Pseudomonas aeruginosa ddlB D-alanine--D-alanine ligase B

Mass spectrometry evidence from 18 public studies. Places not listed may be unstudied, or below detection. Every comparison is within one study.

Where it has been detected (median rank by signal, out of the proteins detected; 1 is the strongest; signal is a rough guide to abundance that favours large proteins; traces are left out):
* cultured cells: #930 of 2700 (14 studies, middle half 680 to 1100)
* cultured cells (Pseudomonas aeruginosa with Pseudomonas phage phiKZ): #1300 of 3000 (2 studies, 1000 to 1700)
* intracellular in epithelial cells (Pseudomonas aeruginosa with Homo sapiens): #1900 of 4200 (1 study)
* cultured cells (Pseudomonas aeruginosa with Pseudomonas phage WCHPA-P1): #1900 of 3400 (1 study)

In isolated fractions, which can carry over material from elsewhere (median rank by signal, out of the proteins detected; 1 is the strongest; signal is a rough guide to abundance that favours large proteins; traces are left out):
* cultured cells, soluble fraction: #530 of 2200 (1 study)
* cultured cells, membranes: #1000 of 3600 (1 study)

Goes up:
* Pseudomonas aeruginosa UCBPP-PA14 cells in MOPS minimal medium | nutrient-replete growth vs 48 h nitrogen starvation | 2.1x (n=4)